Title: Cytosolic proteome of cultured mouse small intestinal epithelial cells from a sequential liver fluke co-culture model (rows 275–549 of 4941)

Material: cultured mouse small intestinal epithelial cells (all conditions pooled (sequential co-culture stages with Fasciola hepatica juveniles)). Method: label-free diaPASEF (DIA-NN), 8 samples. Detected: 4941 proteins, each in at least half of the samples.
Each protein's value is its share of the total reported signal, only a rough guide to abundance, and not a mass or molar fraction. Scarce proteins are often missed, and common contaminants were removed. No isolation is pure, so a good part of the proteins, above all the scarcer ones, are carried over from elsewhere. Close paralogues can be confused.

275. Ywhab [Q9CQV8]: 720 ppm
276. Caprin1 [Q60865]: 710 ppm
277. Prkcsh [O08795]: 710 ppm
278. Elob [P62869]: 710 ppm
279. Arsa [P50428]: 710 ppm
280. Rap1a/Rap1b [P62835]: 710 ppm
281. Ube2d3 [P61079]: 700 ppm
282. Rab7a [P51150]: 700 ppm
283. Psmd3 [P14685]: 690 ppm
284. Rps10 [P63325]: 690 ppm
285. Sptlc1 [O35704]: 690 ppm
286. Ube2i [P63280]: 690 ppm
287. Marcksl1 [P28667]: 690 ppm
288. Cct2 [P80314]: 690 ppm
289. Aprt [P08030]: 690 ppm
290. Tbca [P48428]: 680 ppm
291. Rpl17 [Q9CPR4]: 680 ppm
292. Tubb6 [Q922F4]: 680 ppm
293. Psmb5 [O55234]: 680 ppm
294. Snrpd3 [P62320]: 680 ppm
295. Eif3e [P60229]: 680 ppm
296. Srsf1 [Q6PDM2]: 670 ppm
297. Pfdn2 [O70591]: 670 ppm
298. Sumo1 [P63166]: 670 ppm
299. Nqo1 [Q64669]: 660 ppm
300. Capns1 [O88456]: 660 ppm
301. Mdh1 [P14152]: 660 ppm
302. Marcks [P26645]: 650 ppm
303. Serbp1 [Q9CY58]: 650 ppm
304. Psma3 [O70435]: 640 ppm
305. Srsf6 [Q3TWW8]: 640 ppm
306. Hk1 [P17710]: 630 ppm
307. Psmd8 [Q9CX56]: 630 ppm
308. Hnrnpa1 [P49312]: 620 ppm
309. Psmd6 [Q99JI4]: 620 ppm
310. Tpm2 [P58774]: 610 ppm
311. Ddb1 [Q3U1J4]: 610 ppm
312. Anxa4 [P97429]: 610 ppm
313. Capn2 [O08529]: 610 ppm
314. Psmc5 [P62196]: 610 ppm
315. Cotl1 [Q9CQI6]: 600 ppm
316. Cnn3 [Q9DAW9]: 600 ppm
317. Eprs1 [Q8CGC7]: 600 ppm
318. Snrpd2 [P62317]: 600 ppm
319. Xpnpep1 [Q6P1B1]: 590 ppm
320. Pnp [P23492]: 590 ppm
321. Arpc3 [Q9JM76]: 590 ppm
322. Dpysl2 [O08553]: 590 ppm
323. Atic [Q9CWJ9]: 590 ppm
324. Hsph1 [Q61699]: 580 ppm
325. Sub1 [P11031]: 580 ppm
326. Cse1l [Q9ERK4]: 580 ppm
327. Blvrb [Q923D2]: 580 ppm
328. Slc25a5 [P51881]: 580 ppm
329. Abracl [Q4KML4]: 580 ppm
330. Hnrnpa3 [Q8BG05]: 570 ppm
331. Hspa9 [P38647]: 570 ppm
332. Pls3 [Q99K51]: 570 ppm
333. Cad [B2RQC6]: 570 ppm
334. Otub1 [Q7TQI3]: 560 ppm
335. Eif3c [Q8R1B4]: 560 ppm
336. Rpl21 [O09167]: 560 ppm
337. Vps35 [Q9EQH3]: 560 ppm
338. Park7 [Q99LX0]: 560 ppm
339. Prmt1 [Q9JIF0]: 560 ppm
340. Rps17 [P63276]: 560 ppm
341. Pgd [Q9DCD0]: 560 ppm
342. Hnrnph1 [O35737]: 550 ppm
343. Mylk [Q6PDN3]: 550 ppm
344. Arpc5 [Q9CPW4]: 550 ppm
345. S100a10 [P08207]: 550 ppm
346. Psmc6 [P62334]: 550 ppm
347. Rpl5 [P47962]: 550 ppm
348. Ruvbl1 [P60122]: 550 ppm
349. Cttn [Q60598]: 550 ppm
350. Tpt1 [P63028]: 540 ppm
351. Trap1 [Q9CQN1]: 540 ppm
352. Psmd2 [Q8VDM4]: 540 ppm
353. Dnaja2 [Q9QYJ0]: 540 ppm
354. Psmd12 [Q9D8W5]: 540 ppm
355. Eif3b [Q8JZQ9]: 540 ppm
356. Hmgcs1 [Q8JZK9]: 540 ppm
357. Cndp2 [Q9D1A2]: 530 ppm
358. Sae1 [Q9R1T2]: 530 ppm
359. G6pdx [Q00612]: 530 ppm
360. Txndc12 [Q9CQU0]: 530 ppm
361. Glrx3 [Q9CQM9]: 530 ppm
362. Acly [Q91V92]: 530 ppm
363. Rpl36a [P83882]: 530 ppm
364. Dlst [Q9D2G2]: 520 ppm
365. Procr [Q64695]: 520 ppm
366. Nutf2 [P61971]: 520 ppm
367. Gdi2 [Q61598]: 520 ppm
368. Nup85 [Q8R480]: 520 ppm
369. Ctps1 [P70698]: 520 ppm
370. Hnrnpf [Q9Z2X1]: 510 ppm
371. Cavin2 [Q63918]: 510 ppm
372. Psmd7 [P26516]: 510 ppm
373. Casp3 [P70677]: 510 ppm
374. Gars1 [Q9CZD3]: 510 ppm
375. Copa [Q8CIE6]: 510 ppm
376. Slc25a3 [Q8VEM8]: 500 ppm
377. Nedd4 [P46935]: 500 ppm
378. Ssb [P32067]: 500 ppm
379. Anxa6 [P14824]: 500 ppm
380. Fkbp4 [P30416]: 500 ppm
381. Copb2 [O55029]: 490 ppm
382. Pafah1b2 [Q61206]: 490 ppm
383. Usp5 [P56399]: 490 ppm
384. Srsf7 [Q8BL97]: 490 ppm
385. Lap3 [Q9CPY7]: 490 ppm
386. Eif3l [Q8QZY1]: 480 ppm
387. G3bp1 [P97855]: 480 ppm
388. Gdi1 [P50396]: 470 ppm
389. Ctsd [P18242]: 470 ppm
390. Mcm6 [P97311]: 470 ppm
391. Ptbp2 [Q91Z31]: 470 ppm
392. Psmc4 [P54775]: 470 ppm
393. Sri [Q6P069]: 470 ppm
394. Swap70 [Q6A028]: 470 ppm
395. Mcm7 [Q61881]: 470 ppm
396. Sh3bgrl3 [Q91VW3]: 470 ppm
397. Plbd2 [Q3TCN2]: 460 ppm
398. Adss2 [P46664]: 460 ppm
399. Pcbp2 [Q61990]: 460 ppm
400. Ppid [Q9CR16]: 460 ppm
401. Ipo7 [Q9EPL8]: 460 ppm
402. Anp32b [Q9EST5]: 460 ppm
403. Insrr [Q9WTL4]: 460 ppm
404. Psmd1 [Q3TXS7]: 460 ppm
405. Mcm2 [P97310]: 460 ppm
406. Pgm2 [Q7TSV4]: 460 ppm
407. Cul1 [Q9WTX6]: 460 ppm
408. Cand1 [Q6ZQ38]: 460 ppm
409. Serpinb9b [Q9DAV6]: 460 ppm
410. Ruvbl2 [Q9WTM5]: 450 ppm
411. Capzb [P47757]: 450 ppm
412. Pdia4 [P08003]: 450 ppm
413. Arpc1b [Q9WV32]: 450 ppm
414. Aco2 [Q99KI0]: 450 ppm
415. Hdgf [P51859]: 450 ppm
416. Prkar1a [Q9DBC7]: 450 ppm
417. Cd34 [Q64314]: 450 ppm
418. Eif3f [Q9DCH4]: 450 ppm
419. Ppp2cb/Ppp2ca [P62715]: 450 ppm
420. Prkaca/Prkacb [P05132]: 450 ppm
421. Rangap1 [P46061]: 450 ppm
422. Fkbp3 [Q62446]: 440 ppm
423. Itgb1 [P09055]: 440 ppm
424. Srsf2 [Q62093]: 440 ppm
425. Psmb4 [P99026]: 440 ppm
426. Cbx3 [P23198]: 440 ppm
427. Erp29 [P57759]: 440 ppm
428. Septin9 [Q80UG5]: 440 ppm
429. Eif3i [Q9QZD9]: 440 ppm
430. Farsb [Q9WUA2]: 440 ppm
431. Ppp1ca/Ppp1cb/Ppp1cc [P62137]: 440 ppm
432. Cap1 [P40124]: 430 ppm
433. Arpc2 [Q9CVB6]: 430 ppm
434. Snrnp70 [Q62376]: 430 ppm
435. Vars1 [Q9Z1Q9]: 430 ppm
436. Cavin3 [Q91VJ2]: 430 ppm
437. Cdc37 [Q61081]: 430 ppm
438. Rpl9 [P51410]: 430 ppm
439. Nsfl1c [Q9CZ44]: 430 ppm
440. Huwe1 [Q7TMY8]: 430 ppm
441. H2az1/H2az2 [P0C0S6]: 430 ppm
442. Tuba3a/Tuba1a/Tuba1c [P05214]: 430 ppm
443. Eif4g1 [Q6NZJ6]: 430 ppm
444. Eif5 [P59325]: 430 ppm
445. Akap12 [Q9WTQ5]: 430 ppm
446. Acp1 [Q9D358]: 430 ppm
447. H2ac4/H2ac6/H2ac7/… [C0HKE1]: 420 ppm
448. Ctsz [Q9WUU7]: 420 ppm
449. D1Pas1/Ddx3y/Ddx3x [P16381]: 420 ppm
450. Nudc [O35685]: 420 ppm
451. Bzw2 [Q91VK1]: 420 ppm
452. Mthfd1 [Q922D8]: 420 ppm
453. Eif4b [Q8BGD9]: 420 ppm
454. Cpq [Q9WVJ3]: 420 ppm
455. Eif4e [P63073]: 420 ppm
456. Ppp1cb [P62141]: 420 ppm
457. Arl1 [P61211]: 410 ppm
458. Serpinh1 [P19324]: 410 ppm
459. Eif3h [Q91WK2]: 410 ppm
460. Aars1 [Q8BGQ7]: 410 ppm
461. Actr2 [P61161]: 410 ppm
462. Lamp2 [P17047]: 410 ppm
463. Xpo1 [Q6P5F9]: 410 ppm
464. Ap2s1 [P62743]: 410 ppm
465. Ipo5 [Q8BKC5]: 400 ppm
466. Aacs [Q9D2R0]: 400 ppm
467. Rab1b [Q9D1G1]: 400 ppm
468. Glod4 [Q9CPV4]: 400 ppm
469. Trim28 [Q62318]: 400 ppm
470. Rps27l [Q6ZWY3]: 390 ppm
471. Prcp [Q7TMR0]: 390 ppm
472. Srm [Q64674]: 390 ppm
473. Fh [P97807]: 390 ppm
474. Gps1 [Q99LD4]: 390 ppm
475. Ldhb [P16125]: 390 ppm
476. Sptan1 [P16546]: 380 ppm
477. Mcm3 [P25206]: 380 ppm
478. Ahsa1 [Q8BK64]: 380 ppm
479. Get3 [O54984]: 380 ppm
480. Zyx [Q62523]: 380 ppm
481. Ptms [Q9D0J8]: 380 ppm
482. Tuba8 [Q9JJZ2]: 380 ppm
483. Eloc [P83940]: 380 ppm
484. Ddx1 [Q91VR5]: 380 ppm
485. Fth1 [P09528]: 380 ppm
486. Arcn1 [Q5XJY5]: 380 ppm
487. Hdlbp [Q8VDJ3]: 380 ppm
488. Tagln3/Tagln2 [Q9R1Q8]: 380 ppm
489. Dsp [E9Q557]: 380 ppm
490. Ehd4 [Q9EQP2]: 370 ppm
491. Ppic [P30412]: 370 ppm
492. Shmt2 [Q9CZN7]: 370 ppm
493. Cald1 [E9QA15]: 370 ppm
494. Mob2 [Q8VI63]: 370 ppm
495. Pafah1b1 [P63005]: 370 ppm
496. Lmna [P48678]: 360 ppm
497. Rbbp7 [Q60973]: 360 ppm
498. Rtn4 [Q99P72]: 360 ppm
499. Eif3d [O70194]: 360 ppm
500. Cfl2 [P45591]: 360 ppm
501. Snrpg [P62309]: 360 ppm
502. Rnh1 [Q91VI7]: 360 ppm
503. Timm13 [P62075]: 360 ppm
504. Map1lc3a/Map1lc3b [Q91VR7]: 360 ppm
505. Psme1 [P97371]: 360 ppm
506. U2surp [Q6NV83]: 360 ppm
507. Eif3j1/Eif3j2 [Q3UGC7]: 360 ppm
508. Iars1 [Q8BU30]: 360 ppm
509. Tars1 [Q9D0R2]: 360 ppm
510. Psap [Q61207]: 360 ppm
511. Npm3 [Q9CPP0]: 360 ppm
512. Pgm1 [Q9D0F9]: 360 ppm
513. Fkbp10 [Q61576]: 360 ppm
514. Ddx6 [P54823]: 360 ppm
515. Tfg [Q9Z1A1]: 360 ppm
516. Ola1 [Q9CZ30]: 350 ppm
517. Adh5 [P28474]: 350 ppm
518. Mcm4 [P49717]: 350 ppm
519. Psmd4 [O35226]: 350 ppm
520. Iqgap1 [Q9JKF1]: 350 ppm
521. Cmpk1 [Q9DBP5]: 350 ppm
522. Cyb5r3 [Q9DCN2]: 350 ppm
523. Uba2 [Q9Z1F9]: 350 ppm
524. Psme3 [P61290]: 350 ppm
525. Elavl1 [P70372]: 350 ppm
526. Sccpdh [Q8R127]: 350 ppm
527. Blmh [Q8R016]: 350 ppm
528. Pdap1 [Q3UHX2]: 350 ppm
529. Nxn [P97346]: 350 ppm
530. Snd1 [Q78PY7]: 340 ppm
531. Dync1h1 [Q9JHU4]: 340 ppm
532. Cdv3 [Q4VAA2]: 340 ppm
533. Tpp2 [Q64514]: 340 ppm
534. Rtcb [Q99LF4]: 340 ppm
535. Naca [P70670]: 340 ppm
536. Cltb [Q6IRU5]: 340 ppm
537. Impdh2 [P24547]: 340 ppm
538. Dstn [Q9R0P5]: 340 ppm
539. Myg1 [Q9JK81]: 340 ppm
540. Ubxn2b [Q0KL01]: 340 ppm
541. Psmd5 [Q8BJY1]: 340 ppm
542. Psmb3 [Q9R1P1]: 340 ppm
543. Copb1 [Q9JIF7]: 340 ppm
544. Ehd1 [Q9WVK4]: 340 ppm
545. Ctla2a [P12399]: 340 ppm
546. Gorasp2 [Q99JX3]: 340 ppm
547. Gmps [Q3THK7]: 330 ppm
548. Eif3k [Q9DBZ5]: 330 ppm
549. Pfdn1 [Q9CWM4]: 330 ppm